Lipid composition of mouse lung four weeks after Mycobacterium tuberculosis aerosol infection, positive-mode LC-MS (rows 1–367 of 734)

Female BALB/c mice were infected by aerosol with a low dose of the virulent Mycobacterium tuberculosis strain H37Rv. Whole lungs were collected four weeks later, when the adaptive immune response and granulomatous inflammation are established. Lipids were extracted with methanol and methyl-tert-butyl ether, separated by reversed-phase liquid chromatography and detected by high-resolution mass spectrometry with positive electrospray.

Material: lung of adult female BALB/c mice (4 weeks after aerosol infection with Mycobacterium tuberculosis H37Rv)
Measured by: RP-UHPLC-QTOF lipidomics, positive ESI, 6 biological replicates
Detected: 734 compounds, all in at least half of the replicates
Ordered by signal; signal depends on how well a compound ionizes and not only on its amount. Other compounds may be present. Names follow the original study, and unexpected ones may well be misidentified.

PC 16:0_16:0; FA 18:0; FA 16:0; PC 18:1_16:0; PC 16:0_18:1; PC 16:0_18:2; PC 18:2_16:0; PC 16:1_16:0; PC 16:0_16:1; PE 16:0_20:4; PE 18:2_18:2; PC 16:0_20:4; SM 18:1;O2/16:0.
PC 14:0_16:0; PC 16:0_14:0; PE 16:0_22:6; PE 22:6_16:0; PC 22:6_16:0; PC 16:0_22:6; FA 14:0; FA 18:2; PC 18:0_18:2; PC 18:2_18:0; PE 18:0_20:4; PC 18:0_20:4; SM 18:1;O2/24:1.
PE 18:0_22:6; PC 37:6; PE 22:6_18:0; PE 40:6; TG 18:0_16:1_18:2; TG 16:0_20:3_16:0 or TG 16:0_16:0_20:3; TG 18:1_18:1_16:1; TG 18:1_16:0_18:2; TG 18:1_18:2_16:0 or TG 18:1_16:1_18:1; TG 16:0_18:3_18:0 or TG 16:0_18:2_18:1; TG 18:2_16:0_18:1; TG 16:0_18:1_18:2; TG 16:0_20:2_16:1.
PC 18:0_18:1; PS 38:2; TG 18:1_16:0_20:2; TG 18:1_18:0_18:2; TG 18:1_18:1_18:1; TG 18:1_18:2_18:0; TG 18:2_16:0_20:1; PC 16:0/18:0; PC 18:0_16:0; PC 20:4_18:1 or PC 18:1_20:4 or PC 16:0_22:5; LPC 16:0; TG 16:0_18:1_16:1 or TG 18:2_16:0_16:0; TG 16:0_16:1_18:1 or TG 16:0_16:0_18:2.
TG 18:1_14:0_18:1 or TG 16:0_18:2_16:0; TG 18:2_18:0_14:0 or TG 18:1_16:1_16:0; TG 18:1_18:1_14:0; TG 18:1_16:0_20:3; TG 18:1_20:3_16:0; TG 18:1_18:1_18:2; TG 18:2_20:2_16:0 or TG 18:1_18:2_18:1; TG 18:2_18:0_18:2 or TG 18:1_18:0_18:3; TG 18:2_18:2_18:0; TG 14:0_18:1_20:1; TG 18:1_16:1_18:0; TG 16:0_18:2_18:0; TG 16:0_18:0_18:2.
TG 18:1_16:0_18:1; TG 18:1_18:1_16:0; TG 16:0_18:1_18:1; FA 22:6; TG 16:0_16:1_20:3; TG 16:1_18:1_18:2; TG 16:0_18:3_18:1; TG 16:0_20:3_16:1; TG 18:2_16:1_18:1; TG 16:0_18:2_18:2; TG 18:1_16:2_18:1; TG 18:2_18:1_16:1; TG 18:2_16:0_18:2.
TG 16:0_18:1_18:3; TG 18:2_18:2_16:0; PE 22:6_18:1; PC 37:7; PE 18:1_22:6; PC 40:6; SM 18:1;O2/24:2; PC O-32:1; PE O-16:1_20:4; TG 18:2_16:0_17:1; PC 18:1_18:2; TG 18:2_18:2_18:1; TG 18:2_18:1_18:2.
TG 18:2_18:0_18:3; TG 18:1_18:1_18:3; TG 18:1_18:2_18:2; TG 18:2_18:3_18:0; TG 18:2_15:0_18:1; LPC 18:0; PC O-16:1_20:4; FA 16:1; PE 18:1_20:4; PE 16:0_22:5; TG 16:0_16:0_18:1; TG 18:1_18:0_14:0; TG 18:1_14:0_18:0 or TG 16:0_16:1_18:0.
TG 16:0_18:0_16:1; SM 18:1;O2/24:0; TG 16:0_18:1_16:0; PC O-40:8; TG 16:0_16:0_18:3; PC 18:2_18:1; PC O-36:4; PC O-32:0; DG 18:0_20:4; PC 15:0_16:0; PE O-18:2_20:4; PC 16:0_15:0; TG 16:1_16:0_18:2.
TG 16:0_16:1_18:2; TG 16:1_16:1_18:1; SM 18:1;O2/22:0; PE O-16:1_22:5; TG 16:1_18:1_16:1 or TG 18:2_14:0_18:1 or TG 18:2_16:0_16:1; TG 18:1_16:2_16:0 or TG 18:2_18:1_14:0; TG 18:1_14:0_18:2 or TG 16:0_18:3_16:0; SM 18:1;O2/18:0; SM 42:4;O2; PC 16:0_22:4; PS 40:4; LPC 18:2; PC 16:0_20:2.
PC 18:1_18:1; SM 18:0;O2/16:0; PC O-18:1_16:0; PE 40:9; PC 16:0_20:5; DG 18:1_18:2; LPE 20:4; PS 18:0_18:1; PI 18:0_20:4; LPC 18:1; CAR 16:0; MG 20:2; PE 40:7.
FA 22:5; PS 18:1_18:1; PE 42:9; PS 18:0_18:2; TG 16:0_18:2_22:6; DG 16:0_18:2; LPC 20:4; PE O-18:1_20:4; PS 18:0_22:6; TG 14:0_16:0_18:1; TG 16:0_16:0_16:1; PC O-34:2; PC 38:3.
PC 18:2_14:0; MG 18:1; PC 33:1; TG 18:3_16:0_20:3; TG 18:2_18:2_18:2; TG 18:3_18:1_18:2; TG 18:1_18:2_18:3; TG 18:2_18:3_18:1; TG 18:1_18:1_18:4; TG 16:0_18:2_14:0; TG 14:0_18:2_16:0; TG 18:3_22:3_14:0; TG 16:0_18:1_14:1.
TG 16:1_18:1_14:0; TG 18:1_18:4_18:1; TG 18:1_14:0_22:5; TG 16:1_16:0_16:1; PC O-38:6; PE O-18:2_22:6; PE O-16:1_18:1; PE 18:1_O-16:1 or PE 18:1_P-16:0; SM 18:1;O2/20:0; LPE 22:6; PS 21:2_20:4; PE O-18:2_18:2; TG 16:0_18:1_14:0.
TG 16:0_14:0_18:1 or TG 16:1_18:0_14:0 or TG 16:0_16:1_16:0; PC 18:2_18:2; PC O-38:7; TG 16:0_16:1_16:1 or TG 14:0_18:1_16:1; TG 16:0_16:0_16:2; TG 14:0_16:0_18:2; PS 18:0_20:4; PC 40:5; PS 20:4_18:0; PC 18:1_22:6; FA 18:3; TG 20:4_18:2_18:2; PC 36:0.
TG 18:2_20:5_18:1; TG 22:6_18:2_16:0; PE 16:0_18:1; TG 18:2_22:5_16:1; TG 22:6_16:1_18:1; PE 18:0_18:2; PC 15:0_18:2; Cer 18:1;O2/24:1; Cer 18:2;O2/24:0; MG 22:3; PC 34:3; DG 18:0_18:2; PE O-16:1_22:4.
PE 38:6; Cer 18:2;O2/23:0; CAR 18:1; PS 22:6_18:0; TG 18:0_18:2_18:0; DG 16:0_20:3; TG 18:1_16:0_20:1 or TG 18:0_18:0_18:2; TG 16:0_18:1_22:6; TG 22:6_18:1_16:0; FA 20:3; TG 18:1_18:0_18:1 or TG 18:1_20:1_16:0; TG 18:0_18:1_18:1; PS 18:0_22:5.
PE 18:0_22:5; HexCer 18:0;O2/22:1; PS 18:2_20:1; PC 40:4; Cer 18:1;O2/24:0; PE 16:0_18:2; FA 20:0; PE O-18:1_22:5; PS 18:0_20:3; PE O-18:0_22:6; PC 18:0_20:2; SM 18:1;O2/23:0; PC 20:0_18:2.
SM 19:1;O2/22:0; PC 20:1_18:1; PG 16:0_18:2; PG 16:0_18:1; FAHFA 2:0/20:2; PE 18:0_18:1; PS 20:3_22:6; DG 16:1_18:1; TG 16:0_16:0_22:6; PE 40:8; PE 23:0_13:1; LPC 18:3; TG 18:1_16:0_22:5.
TG 18:1_20:3_18:2; PS 20:3_20:4; TG 22:4_18:2_16:0; TG 18:1_18:1_20:4; Cer 16:0;O2/18:1; Cer 18:1;O2/16:0; PC O-38:4; PC 38:6; TG 16:0_22:5_18:1; TG 16:0_18:2_22:4; TG 20:3_16:0_20:3; TG 16:1_18:1_18:3; TG 18:1_20:4_18:1.
TG 16:1_16:1_20:3; TG 18:2_18:1_16:2; TG 18:3_18:1_16:1; TG 20:4_18:0_18:2; TG 16:0_18:1_22:5; TG 18:3_16:0_18:2; TG 20:4_16:0_16:1; FAHFA 2:0/18:2; TG 20:4_18:1_18:1; FA 22:4; TG 22:5_16:0_18:1; TG 16:1_18:1_22:4; TG 16:1_16:0_18:3.
TG 18:2_14:0_18:2; TG 18:2_14:1_18:1; TG 18:2_16:0_16:2; TG 18:1_16:2_16:1; TG 14:0_18:1_18:3; SM 18:2;O2/22:0; TG 18:2_16:0_18:3; TG 16:1_16:2_18:1; TG 14:0_18:2_18:2; TG 18:2_16:1_16:1; TG 18:3_16:0_16:1; TG 20:4_16:0_18:1; TG 18:2_16:1_18:2.
BMP 18:2_18:2; TG 16:0_18:4_18:1; TG 16:0_16:1_20:4; TG 14:0_22:5_18:0; TG 16:0_16:0_22:5; PC 33:0; TG 16:0_18:1_18:0; TG 16:0_16:0_20:1; TG 16:0_18:0_18:1; TG 18:0_18:1_16:0; PS 22:6_18:1; SM 18:0;O2/24:1; LPC 22:6.
PC 30:1; DG 18:1_20:4; DG 16:0_22:5; PE 18:0_22:4; LPC 16:1; PC O-37:6; DG 16:0_20:4; FA 15:0; TG 18:2_20:4_16:0; PE 16:0_20:5; TG 18:1_18:1_20:1; TG 16:0_18:1_20:5; TG 20:4_16:0_18:2.
TG 18:1_22:2_16:0; TG 18:1_20:1_18:1; TG 18:1_18:2_20:0; DG 16:0_18:1; TG 20:4_18:2_16:0; FA 22:0; DG 16:0_22:6; TG 16:1_18:2_18:2; TG 16:0_18:2_18:3; PC 35:1; PE O-18:4_22:4; PS 42:6; SM 18:2;O2/16:0.
TG 18:2_20:1_18:2 or TG 18:1_20:3_18:1; TG 22:6_16:1_16:0; TG 16:1_22:5_16:1; PE O-18:1_18:1; TG 18:0_20:2_18:3; PE O-16:1_20:1; TG 20:4_16:1_18:2; TG 20:5_18:2_16:0; DG 18:1_18:1; TG 18:2_16:1_17:0; TG 18:1_18:2_20:4; TG 18:2_18:1_15:0; TG 18:1_18:1_20:5.
TG 16:1_16:1_22:5; PE O-18:0_20:4; TG 16:0_18:2_22:5; BMP 16:0_16:0; PG 16:0_16:0; PI 18:0_18:2; PE 40:3; PC 40:8; TG 18:1_20:2_18:1; PC O-40:7; Cer 18:2;O2/24:1 or Cer 18:1;O2/24:2; TG 16:0_20:1_20:3; TG 18:1_20:3_18:0.
TG 18:2_20:0_18:2; PE 18:1_18:2; PE 36:4; TG 14:0_16:0_18:3; TG 16:0_22:2_18:2; TG 14:0_16:1_18:2; TG 18:1_18:1_20:2; PG 18:1_18:1; TG 14:0_18:2_16:1; TG 16:0_20:2_20:2; PC 35:2; CAR 18:0; TG 18:1_20:1_18:2.
TG 14:0_16:2_18:1; TG 20:2_18:2_18:0; TG 14:0_18:3_16:0.

As in normal lung, dipalmitoyl phosphatidylcholine (PC 16:0_16:0), the main surfactant lipid, gives the strongest signal, followed by free stearic and palmitic acids, other palmitate-rich PCs and triacylglycerols. Infected lung tissue also contains inflammatory infiltrates, so its lipids come from host immune cells as well as from lung parenchyma. Names that differ only in acyl order usually share a value because they are one annotated peak, and response varies between lipid classes.